== Perfusate metabolites after 1 h normothermic perfusion of warm-ischemic versus control pig kidneys ==

Pig kidneys were perfused outside the body at normal temperature with the animal's own whole blood. Before the kidneys were removed, the renal vessels of one set were clamped for 60 minutes to cause warm ischemic injury. Control kidneys were flushed with cold IGL-1 and perfused straight away. The proximal tubule of the kidney normally takes up citrulline and converts it to arginine.

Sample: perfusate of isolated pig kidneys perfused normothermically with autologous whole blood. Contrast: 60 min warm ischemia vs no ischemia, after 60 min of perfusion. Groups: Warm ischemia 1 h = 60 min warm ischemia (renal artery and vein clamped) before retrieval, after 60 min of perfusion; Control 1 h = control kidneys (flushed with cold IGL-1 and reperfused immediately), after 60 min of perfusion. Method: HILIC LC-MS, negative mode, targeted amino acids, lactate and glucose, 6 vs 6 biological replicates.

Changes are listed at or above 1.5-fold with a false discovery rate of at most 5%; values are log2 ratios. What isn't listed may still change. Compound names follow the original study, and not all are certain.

Of 20 compounds compared, 3 were higher and 13 lower in “Warm ischemia 1 h” than in “Control 1 h”.

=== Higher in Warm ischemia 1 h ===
- Citrulline [+3.1, 6/6 agree]
- Lactic acid [+2.7, 6/6 agree]
- Glutamic acid [+2.6, 6/6 agree]

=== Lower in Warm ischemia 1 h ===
- Asparagine [-2.0, 6/6 agree]
- Serine [-1.6, 6/6 agree]
- Threonine [-1.2, 6/6 agree]
- Tryptophan [-1.1, 6/6 agree]
- Phenylalanine [-1.1, 6/6 agree]
- Arginine [-1.1, 6/6 agree]
- Tyrosine [-1.1, 6/6 agree]
- Methionine [-0.9, 6/6 agree]
- Valine [-0.8, 6/6 agree]
- Ornithine [-0.8, 6/6 agree]
- Leucine or Isoleucine [-0.7, 6/6 agree]
- Glucose [-0.7, 6/6 agree]
- Lysine [-0.7, 6/6 agree]

Citrulline was much higher and arginine lower in perfusate from warm-ischemic kidneys. This fits impaired conversion of citrulline to arginine by injured tubules. Lactate and glutamate were also raised and glucose reduced, consistent with anaerobic glycolysis and cell damage.